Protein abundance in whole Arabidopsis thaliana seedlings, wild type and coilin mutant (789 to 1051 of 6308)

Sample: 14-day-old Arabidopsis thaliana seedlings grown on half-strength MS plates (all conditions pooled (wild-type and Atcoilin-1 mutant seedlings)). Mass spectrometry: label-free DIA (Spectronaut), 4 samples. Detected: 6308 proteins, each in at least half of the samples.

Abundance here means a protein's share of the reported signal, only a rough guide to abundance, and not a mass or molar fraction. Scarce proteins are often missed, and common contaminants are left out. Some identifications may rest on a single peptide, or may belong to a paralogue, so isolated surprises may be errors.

789. Inner membrane localized protein (At1g42960) [AT1G42960]	0.016%
790. 6-phosphogluconate dehydrogenase, decarboxylating 2 (PGD2) [Q9FWA3]	0.016%
791. NADH dehydrogenase [ubiquinone] flavoprotein 2, mitochondrial (At4g02580) [O22769]	0.016%
792. Dimethylallyl, adenosine tRNA methylthiotransferase (At1g62780) [AT1G62780]	0.016%
793. rRNA 2'-O-methyltransferase fibrillarin 1 (FIB1) [Q9FEF8]	0.016%
794. Histone H2B.3 (At2g28720) [Q9SI96]	0.016%
795. Phosphoenolpyruvate carboxylase 1 (PPC1) [Q9MAH0]	0.016%
796. Proteasome subunit alpha type-2-A (PAB1) [O23708]	0.016%
797. Succinate dehydrogenase [ubiquinone] flavoprotein subunit 1, mitochondrial (SDH1-1) [O82663]	0.016%
798. Ultraviolet-B receptor UVR8 (UVR8) [Q9FN03]	0.016%
799. NAD(P)H dehydrogenase (quinone) FQR1 (FQR1) [Q9LSQ5]	0.016%
800. Acid beta-fructofuranosidase 4, vacuolar (BFRUCT4) [Q39041]	0.015%
801. T-complex protein 1 subunit alpha (CCT1) [P28769]	0.015%
802. Chorismate synthase, chloroplastic (EMB1144) [P57720]	0.015%
803. Protein LPA3 (LPA3) [Q8H0W0]	0.015%
804. Starch synthase 1, chloroplastic/amyloplastic (SS1) [Q9FNF2]	0.015%
805. Probable carotenoid cleavage dioxygenase 4, chloroplastic (CCD4) [O49675]	0.015%
806. Tropinone reductase homolog At5g06060 (At5g06060) [Q9LHT0]	0.015%
807. Succinate--CoA ligase [ADP-forming] subunit alpha-1, mitochondrial (At5g08300) [P68209]	0.015%
808. Uridine 5'-monophosphate synthase (PYRE-F) [Q42586]	0.015%
809. Asparagine--tRNA ligase, cytoplasmic 1 (SYNC1) [Q9SW96]	0.015%
810. Aspartate--tRNA ligase 2, cytoplasmic (IBI1) [Q9M084]	0.015%
811. Proteasome subunit beta type-4 (PBG1) [Q7DLR9]	0.015%
812. Nascent polypeptide-associated complex subunit alpha-like protein 3 (At5g13850) [Q6ICZ8]	0.015%
813. Isocitrate dehydrogenase [NADP], chloroplastic/mitochondrial (At5g14590) [Q8LPJ5]	0.015%
814. Persulfide dioxygenase ETHE1 homolog, mitochondrial (GLY3) [Q9C8L4]	0.015%
815. (S)-ureidoglycine aminohydrolase cupin domain-containing protein (At4g10300) [AT4G10300]	0.015%
816. Alpha-amylase 3, chloroplastic (AMY3) [Q94A41]	0.015%
817. Sulfite oxidase (SOX) [Q9S850]	0.015%
818. PLAT domain-containing protein 1 (PLAT1) [O65660]	0.015%
819. Adenylylsulfatase HINT1 (HINT1) [Q8GUN2]	0.015%
820. Protein BTR1 (BTR1) [Q9LZ82]	0.015%
821. Delta-1-pyrroline-5-carboxylate dehydrogenase 12A1, mitochondrial (ALDH12A1) [Q8VZC3]	0.015%
822. 3-hydroxyacyl-[acyl-carrier-protein] dehydratase (At5g10160) [AT5G10160]	0.015%
823. Pyruvate dehydrogenase E1 component subunit alpha-3, chloroplastic (PDH-E1 ALPHA) [O24457]	0.015%
824. Protein DJ-1 homolog B (DJ1B) [Q9MAH3]	0.015%
825. Protein transport protein SEC31 homolog B (SEC31B) [Q8L611]	0.015%
826. Guanosine nucleotide diphosphate dissociation inhibitor 1 (GDI1) [Q96254]	0.015%
827. Haloacid dehalogenase-like hydrolase domain-containing protein At4g39970 (At4g39970) [Q680K2]	0.015%
828. Soluble inorganic pyrophosphatase 2 (PPA2) [P21216]	0.015%
829. Serine/threonine-protein phosphatase 2A 65 kDa regulatory subunit A alpha isoform (PP2AA1) [Q38845]	0.015%
830. N-acyl-aliphatic-L-amino acid amidohydrolase (At4g38220) [AT4G38220]	0.015%
831. AT3G23700.1	0.015%
832. Light-harvesting complex-like protein OHP2, chloroplastic (OHP2) [Q9FEC1]	0.015%
833. Phosphoglucan, water dikinase, chloroplastic (GWD3) [Q6ZY51]	0.015%
834. Formate--tetrahydrofolate ligase (THFS) [Q9SPK5]	0.015%
835. Peptidyl-prolyl cis-trans isomerase FKBP15-2 (FKBP15-2) [Q38936]	0.015%
836. Coatomer subunit beta'-3 (At3g15980) [Q8L828]	0.015%
837. Large ribosomal subunit protein uL24z (RPL26A) [P51414]	0.015%
838. Proteasome subunit alpha type-4-A (PAC1) [O81148]	0.015%
839. Obg-like ATPase 1 (YchF1) [Q9SA73]	0.015%
840. (+)-neomenthol dehydrogenase (SDR1) [Q9M2E2]	0.015%
841. Phosphoserine aminotransferase 2, chloroplastic (PSAT2) [Q9SHP0]	0.015%
842. Thioredoxin F2, chloroplastic (At5g16400) [Q9XFH9]	0.015%
843. Large ribosomal subunit protein uL1y (RPL10AB) [P59230]	0.015%
844. Proline--tRNA ligase, chloroplastic/mitochondrial (OVA6) [Q9FYR6]	0.015%
845. Aldehyde dehydrogenase family 7 member B4 (ALDH7B4) [Q9SYG7]	0.015%
846. Protein YCF54, chloroplastic (YCF54) [Q9LVM3]	0.015%
847. Cysteine proteinase inhibitor 6 (CYS6) [Q8H0X6]	0.015%
848. Peptidyl-prolyl cis-trans isomerase CYP37, chloroplastic (CYP37) [P82869]	0.015%
849. ATP-dependent zinc metalloprotease FTSH 2, chloroplastic (FTSH2) [O80860]	0.014%
850. AT5G19820.1	0.014%
851. Acyl-CoA-binding domain-containing protein 6 (ACBP6) [P57752]	0.014%
852. Biotin carboxyl carrier protein of acetyl-CoA carboxylase 1, chloroplastic (BCCP1) [Q42533]	0.014%
853. AT1G45201.1	0.014%
854. Cell wall integrity/stress response component (At5g66090) [AT5G66090]	0.014%
855. Small ribosomal subunit protein uS15y (RPS13B) [P59224]	0.014%
856. Small ribosomal subunit protein eS21z (RPS21B) [Q9M337]	0.014%
857. Asparagine synthetase [glutamine-hydrolyzing] 1 (ASN1) [P49078]	0.014%
858. NADH dehydrogenase [ubiquinone] iron-sulfur protein 2 (NAD7) [P93306]	0.014%
859. Small ribosomal subunit protein uS15c (rps15) [P56805]	0.014%
860. Uncharacterized protein At2g39080 (At2g39080) [AT2G39080]	0.014%
861. ATP-dependent Clp protease proteolytic subunit-related protein 1, chloroplastic (CLPR1) [Q9XJ35]	0.014%
862. ATP synthase subunit delta', mitochondrial (At5g47030) [Q96252]	0.014%
863. Proteasome subunit beta type-2-B (PBD2) [O24633]	0.014%
864. Chaperonin CPN60-like 1, mitochondrial (At2g33210) [Q8L7B5]	0.014%
865. Bifunctional dTDP-4-dehydrorhamnose 3,5-epimerase/dTDP-4-dehydrorhamnose reductase (NRS/ER) [Q9LQ04]	0.014%
866. Proteasome subunit beta type-3-A (PBC1) [Q9XI05]	0.014%
867. Uncharacterized protein At4g28440 (At4g28440) [O49453]	0.014%
868. Peptidyl-prolyl cis-trans isomerase CYP28, chloroplastic (CYP28) [O65220]	0.014%
869. Small ribosomal subunit protein uS3y (RPS3B) [Q9M339]	0.014%
870. DUF538 family protein (At3g07470) [AT3G07470]	0.014%
871. At1g21440 (At1g21440) [AT1G21440]	0.014%
872. Small ribosomal subunit protein eS10x (RPS10C) [Q9LTF2]	0.014%
873. NADP-dependent malic enzyme 1 (NADP-ME1) [O82191]	0.014%
874. Signal recognition particle subunit SRP54, chloroplastic (FFC) [P37107]	0.014%
875. Argininosuccinate synthase, chloroplastic (At4g24830) [Q9SZX3]	0.014%
876. (thale cress) hypothetical protein (At4g37300) [AT4G37300]	0.014%
877. Leucine-rich repeat (LRR) family protein (At1g33590) [AT1G33590]	0.014%
878. Importin subunit alpha-1 (IMPA1) [Q96321]	0.014%
879. AT3G44100.1	0.014%
880. Triose phosphate/phosphate translocator TPT, chloroplastic (TPT) [Q9ZSR7]	0.014%
881. AT5G60160.1	0.014%
882. Mitochondrial phosphate carrier protein 3, mitochondrial (MPT3) [Q9FMU6]	0.014%
883. T-complex protein 1 subunit eta (CCT7) [Q9SF16]	0.014%
884. Tubulin beta-6 chain (TUBB6) [P29514]	0.014%
885. Glutathione S-transferase DHAR2 (DHAR2) [Q9FRL8]	0.014%
886. T-complex protein 1 subunit beta (CCT2) [Q940P8]	0.014%
887. Adenylate kinase 2, chloroplastic (At5g47840) [Q9FIJ7]	0.014%
888. Glutathione reductase, chloroplastic (EMB2360) [P42770]	0.014%
889. Phosphoglucan phosphatase DSP4, chloroplastic (DSP4) [Q9FEB5]	0.014%
890. Multiple organellar RNA editing factor 9, chloroplastic (MORF9) [Q9LPZ1]	0.014%
891. Beta-ketoacyl-[acyl-carrier-protein] synthase III, chloroplastic (At1g62640) [P49243]	0.014%
892. T-complex protein 1 subunit epsilon (CCT5) [O04450]	0.014%
893. 26S proteasome regulatory subunit 7 homolog A (RPT1A) [Q9SSB5]	0.014%
894. Polyribonucleotide nucleotidyltransferase 1, chloroplastic (PNP1) [Q8GZQ3]	0.014%
895. Glutathione S-transferase L2, chloroplastic (GSTL2) [Q9M2W2]	0.014%
896. AT1G48550.1	0.014%
897. 14-3-3-like protein GF14 upsilon (GRF5) [P42645]	0.014%
898. Nucleosome assembly protein 1;2 (NAP1;2) [Q9ZUP3]	0.014%
899. FAM10 family protein At4g22670 (At4g22670) [Q93YR3]	0.013%
900. Dihydrolipoyllysine-residue acetyltransferase component 2 of pyruvate dehydrogenase complex, mitochondrial (At3g13930) [Q8RWN9]	0.013%
901. Prohibitin-2, mitochondrial (PHB2) [Q9ZNT7]	0.013%
902. Mitochondrial outer membrane protein porin 1 (VDAC1) [Q9SRH5]	0.013%
903. Leucine--tRNA ligase, cytoplasmic (At1g09620) [F4I116]	0.013%
904. 26S proteasome non-ATPase regulatory subunit 12 homolog A (RPN5A) [Q9FIB6]	0.013%
905. Bifunctional protein FolD 2 (FOLD2) [Q9LHH7]	0.013%
906. Glyceraldehyde-3-phosphate dehydrogenase GAPCP1, chloroplastic (GAPCP1) [Q9SAJ6]	0.013%
907. Arginase 2, chloroplastic/mitochondrial (ARGAH2) [Q9ZPF5]	0.013%
908. Red chlorophyll catabolite reductase, chloroplastic (RCCR) [Q8LDU4]	0.013%
909. Bifunctional D-cysteine desulfhydrase/1-aminocyclopropane-1-carboxylate deaminase, mitochondrial (DCD) [F4HYF3]	0.013%
910. Cytochrome b-c1 complex subunit Rieske-1, mitochondrial (UCR1-1/UCR1-2) [Q94JS0]	0.013%
911. AT5G62350.1	0.013%
912. Uncharacterized protein AT4g09040 (At4g09040) [AT4G09040]	0.013%
913. Protein IN CHLOROPLAST ATPASE BIOGENESIS, chloroplastic (PAB) [Q94JY0]	0.013%
914. Allene oxide cyclase 2, chloroplastic (AOC2) [Q9LS02]	0.013%
915. Acetylglutamate kinase, chloroplastic (NAGK) [Q9SCL7]	0.013%
916. Rubisco accumulation factor 1.2, chloroplastic (RAF1.2) [Q9SR19]	0.013%
917. Large ribosomal subunit protein bL36c (rpl36) [P62117]	0.013%
918. Uncharacterized protein At4g15545 (At4g15545) [Q93W28]	0.013%
919. Alpha-galactosidase 3 (AGAL3) [Q8VXZ7]	0.013%
920. Probable aldo-keto reductase 4 (At1g60710) [Q93ZN2]	0.013%
921. Probable phospholipid hydroperoxide glutathione peroxidase 6, mitochondrial (GPX6) [O48646]	0.013%
922. Small ribosomal subunit protein uS19u (RPS15A) [Q08112]	0.013%
923. Uncharacterized protein At5g38660 (At5g38660) [AT5G38660]	0.013%
924. Pyrophosphate-energized vacuolar membrane proton pump 1 (AVP1) [P31414]	0.013%
925. Uncharacterized protein At4g13200, chloroplastic (At4g13200) [Q8LDV3]	0.013%
926. Protein translocase subunit SECA1, chloroplastic (SECA1) [Q9SYI0]	0.013%
927. Fatty-acid-binding protein 1 (FAP1) [Q9M1X2]	0.013%
928. Importin subunit beta-1 (KPNB1) [Q9FJD4]	0.013%
929. Enolase 1, chloroplastic (ENO1) [Q9C9C4]	0.013%
930. NAD(P)H-quinone oxidoreductase subunit S, chloroplastic (ndhS) [Q9T0A4]	0.013%
931. Peroxidase 69 (PER69) [Q96511]	0.013%
932. AT5G03880.1	0.013%
933. Probable cysteine protease RD21B (RD21B) [Q9FMH8]	0.013%
934. ATP-dependent Clp protease proteolytic subunit 3, chloroplastic (CLPP3) [Q9SXJ6]	0.013%
935. Dihydrolipoyllysine-residue acetyltransferase component 3 of pyruvate dehydrogenase complex, mitochondrial (At1g54220) [Q5M729]	0.013%
936. LysM domain-containing GPI-anchored protein 1 (LYM1) [Q93ZH0]	0.013%
937. 4-alpha-glucanotransferase DPE2 (DPE2) [Q8RXD9]	0.013%
938. UDP-glycosyltransferase 88A1 (UGT88A1) [Q9LK73]	0.013%
939. Asparagine--tRNA ligase, chloroplastic/mitochondrial (SYNO) [O48593]	0.013%
940. UDP-glucuronic acid decarboxylase 5 (UXS5) [Q9SN95]	0.013%
941. T10F20.8 protein (At1g18070) [AT1G18070]	0.013%
942. Glyoxylate/succinic semialdehyde reductase 2, chloroplastic (GLYR2) [F4I907]	0.013%
943. Polyadenylate-binding protein 8 (PAB8) [Q9FXA2]	0.013%
944. Valine--tRNA ligase, mitochondrial 1 (TWN2) [P93736]	0.013%
945. Fumarate hydratase 1, mitochondrial (FUM1) [P93033]	0.013%
946. Thioredoxin X, chloroplastic (ATHX) [Q8LD49]	0.013%
947. Nascent polypeptide-associated complex subunit beta (At1g73230) [Q9CAT7]	0.013%
948. AT3G53990.1	0.013%
949. PsbP domain-containing protein 3, chloroplastic (PPD3) [Q9S720]	0.013%
950. Spermidine synthase 2 (SPDSYN2) [O48661]	0.013%
951. Glycerol-3-phosphate acyltransferase, chloroplastic (ATS1) [Q43307]	0.013%
952. Heme oxygenase 1, chloroplastic (HO1) [O48782]	0.013%
953. Protein disulfide-isomerase like 2-1 (PDIL2-1) [O22263]	0.012%
954. Eukaryotic translation initiation factor 3 subunit A (TIF3A1) [Q9LD55]	0.012%
955. Succinate-semialdehyde dehydrogenase, mitochondrial (ALDH5F1) [Q9SAK4]	0.012%
956. Ferredoxin--NADP reductase, root isozyme 1, chloroplastic (RFNR1) [Q9M0V6]	0.012%
957. Small COPII coat GTPase SAR1B (SAR1B) [Q01474]	0.012%
958. Coatomer subunit delta (At5g05010) [Q93Y22]	0.012%
959. Putative lipid-binding protein At4g00165 (At4g00165) [Q8RW93]	0.012%
960. D-amino-acid transaminase, chloroplastic (DAAT) [Q8L493]	0.012%
961. Homoserine kinase (HSK) [Q8L7R2]	0.012%
962. Dienelactone hydrolase domain-containing protein (At3g23600) [AT3G23600]	0.012%
963. Coatomer subunit beta-1 (At4g31480) [Q9SV21]	0.012%
964. Uncharacterized protein At5g40450 (At5g40450) [AT5G40450]	0.012%
965. Arginine--tRNA ligase, chloroplastic/mitochondrial (EMB1027) [O23247]	0.012%
966. Xyloglucan endotransglucosylase/hydrolase protein 24 (XTH24) [P24806]	0.012%
967. Protein trichome birefringence (TBR) [Q9FG35]	0.012%
968. Thiol protease aleurain (ALEU) [Q8H166]	0.012%
969. Bifunctional 3-dehydroquinate dehydratase/shikimate dehydrogenase, chloroplastic (EMB3004) [Q9SQT8]	0.012%
970. Tryptophan synthase beta chain 1, chloroplastic (TSB1) [P14671]	0.012%
971. Proteasome subunit beta type-5-A (PBE1) [O23717]	0.012%
972. NAD-dependent malic enzyme 1, mitochondrial (NAD-ME1) [Q9SIU0]	0.012%
973. PsbP domain-containing protein 5, chloroplastic (PPD5) [P82715]	0.012%
974. Cystathionine gamma-synthase 1, chloroplastic (CGS1) [P55217]	0.012%
975. Violaxanthin de-epoxidase, chloroplastic (VDE1) [Q39249]	0.012%
976. Ferritin-3, chloroplastic (FER3) [Q9LYN2]	0.012%
977. Fasciclin-like arabinogalactan protein 9 (FLA9) [Q9ZWA8]	0.012%
978. Tubulin beta-7 chain (TUBB7) [P29515]	0.012%
979. Pentatricopeptide repeat-containing protein At1g62590 (At1g62590/At1g62670/At1g62914/…) [Q9SXD8]	0.012%
980. Thiosulfate/3-mercaptopyruvate sulfurtransferase 1, mitochondrial (STR1) [O64530]	0.012%
981. 3-oxo-Delta(4,5)-steroid 5-beta-reductase (VEP1) [Q9STX2]	0.012%
982. Soluble inorganic pyrophosphatase 5 (PPA5) [O82597]	0.012%
983. Methylesterase 2 (MES2) [O80476]	0.012%
984. Probable beta-D-xylosidase 7 (BXL7) [Q9SGZ5]	0.012%
985. Probable carboxylesterase 12 (CXE12) [Q9SMN0]	0.012%
986. Jacalin-related lectin 22 (JAL22) [O80950]	0.012%
987. Protein disulfide isomerase-like 1-4 (PDIL1-4) [Q9FF55]	0.012%
988. Glycerophosphodiester phosphodiesterase GDPDL1 (GDPDL1) [Q7Y208]	0.012%
989. Leucine aminopeptidase 3, chloroplastic (LAP3) [Q8RX72]	0.012%
990. Protein HHL1, chloroplastic (HHL1) [Q8LDL0]	0.012%
991. Ubiquitin-conjugating enzyme E2 36 (UBC36) [Q9FZ48]	0.012%
992. Eukaryotic translation initiation factor 3 subunit F (TIF3F1) [O04202]	0.012%
993. Aluminum induced protein with YGL and LRDR motifs (At3g15450) [AT3G15450]	0.012%
994. 26S proteasome regulatory subunit 6B homolog (RPT3) [Q9SEI4]	0.012%
995. Glucose-6-phosphate 1-dehydrogenase 3, chloroplastic (G6PD3) [Q8L743]	0.012%
996. Imidazole glycerol phosphate synthase hisHF, chloroplastic (HISN4) [Q9SZ30]	0.012%
997. Polyadenylate-binding protein 4 (PAB4) [O22173]	0.012%
998. Peptide methionine sulfoxide reductase B2, chloroplastic (MSRB2) [Q9C5C8]	0.012%
999. 26S proteasome non-ATPase regulatory subunit 8 homolog A (RPN12A) [Q9SGW3]	0.012%
1000. Mitochondrial dicarboxylate/tricarboxylate transporter DTC (DTC) [Q9C5M0]	0.012%
1001. Ubiquitin-conjugating enzyme E2 28 (UBC28) [Q94F47]	0.012%
1002. HSR201 like protein (At4g15390) [AT4G15390]	0.012%
1003. Cytochrome P450 97B3, chloroplastic (CYP97B3) [O23365]	0.012%
1004. Stearoyl-[acyl-carrier-protein] 9-desaturase 7, chloroplastic (FAB2) [O22832]	0.012%
1005. Uncharacterized protein At3g62530 (At3g62530) [AT3G62530]	0.012%
1006. Large ribosomal subunit protein eL31x (RPL31C) [P51420]	0.012%
1007. Threonine--tRNA ligase, mitochondrial 1 (THRRS) [O04630]	0.012%
1008. Probable phosphoribosylformylglycinamidine synthase, chloroplastic/mitochondrial (At1g74260) [Q9M8D3]	0.012%
1009. Protein HIGH CHLOROPHYLL FLUORESCENCE PHENOTYPE 173, chloroplastic (HCF173) [Q8W4D6]	0.012%
1010. Structural maintenance of chromosomes protein 5 (SMC5) [Q9LFS8]	0.012%
1011. AT5G25780.1	0.012%
1012. AT5G17170.1	0.012%
1013. Glutathione S-transferase U13 (GSTU13) [Q9FUS6]	0.012%
1014. Large ribosomal subunit protein uL29c (RPL29) [Q9FJP3]	0.012%
1015. Proline--tRNA ligase, cytoplasmic (At3g62120) [Q9M1R2]	0.012%
1016. Peroxisomal 2,4-dienoyl-CoA reductase [(3E)-enoyl-CoA-producing] (At3g12800) [Q9LTV6]	0.012%
1017. Annexin D2 (ANN2) [Q9XEE2]	0.012%
1018. Dihydrolipoyllysine-residue succinyltransferase component of 2-oxoglutarate dehydrogenase complex 2, mitochondrial (At4g26910) [Q8H107]	0.012%
1019. Amidase 1 (AMI1) [Q9FR37]	0.012%
1020. Probable galactinol--sucrose galactosyltransferase 6 (RFS6) [Q8RX87]	0.012%
1021. AT2G26740.1	0.012%
1022. Copper transport protein ATX1 (ATX1) [Q94BT9]	0.012%
1023. Plastocyanin major isoform, chloroplastic (DRT112) [P42699]	0.012%
1024. Cyclase-associated protein 1 (CAP1) [O65902]	0.012%
1025. Ubiquitin-activating enzyme E1 1 (UBA1) [P93028]	0.012%
1026. Polyadenylate-binding protein 2 (PAB2) [P42731]	0.012%
1027. GDSL esterase/lipase At1g29660 (At1g29660) [Q9C7N5]	0.012%
1028. Thylakoid lumenal 17.9 kDa protein, chloroplastic (At4g24930) [Q9SW33]	0.011%
1029. Proteasome subunit beta type-7-A (PBB1) [O23710]	0.011%
1030. Small ribosomal subunit protein uS5x (RPS2C) [P49688]	0.011%
1031. Zeta-carotene desaturase, chloroplastic/chromoplastic (ZDS1) [Q38893]	0.011%
1032. Protein AIG2 B (AIG2B) [Q9MBH2]	0.011%
1033. ABC transporter I family member 6, chloroplastic (ABCI6) [Q9CAF5]	0.011%
1034. Alpha/beta-Hydrolases superfamily protein (At2g32520) [AT2G32520]	0.011%
1035. 6-phosphogluconolactonase 3, chloroplastic (PGL3) [Q84WW2]	0.011%
1036. Selenium-binding protein 1 (SBP1) [O23264]	0.011%
1037. Large ribosomal subunit protein uL23cz/uL23cy (rpl23-A) [P61845]	0.011%
1038. Glutamyl-tRNA(Gln) amidotransferase subunit A, chloroplastic/mitochondrial (GATA) [Q9LI77]	0.011%
1039. MGS-like domain-containing protein (At2g35040) [AT2G35040]	0.011%
1040. Ubiquitin-fold modifier 1 (At1g77710) [Q9CA23]	0.011%
1041. Protein COLD-REGULATED 15B, chloroplastic (COR15B) [Q9SIN5]	0.011%
1042. Chaperonin 60 subunit beta 2, chloroplastic (CPN60B2) [Q9LJE4]	0.011%
1043. Coatomer subunit epsilon-1 (At1g30630) [Q9SA78]	0.011%
1044. Magnesium-chelatase subunit ChlI-2, chloroplastic (CHLI2) [Q5XF33]	0.011%
1045. Divinyl chlorophyllide a 8-vinyl-reductase, chloroplastic (DVR) [Q1H537]	0.011%
1046. (thale cress) hypothetical protein (At5g19140) [AT5G19140]	0.011%
1047. Large ribosomal subunit protein eL43y (RPL37AC) [Q8RXU5]	0.011%
1048. Peptidyl-prolyl cis-trans isomerase CYP26-2, chloroplastic (CYP26-2) [F4HTT6]	0.011%
1049. Hypersensitive-induced response protein 3 (HIR3) [Q9SRH6]	0.011%
1050. 26S proteasome non-ATPase regulatory subunit 1 homolog B (RPN2B) [Q9MAT0]	0.011%
1051. Transcription factor Pur-alpha 1 (PURA1) [Q9SKZ1]	0.011%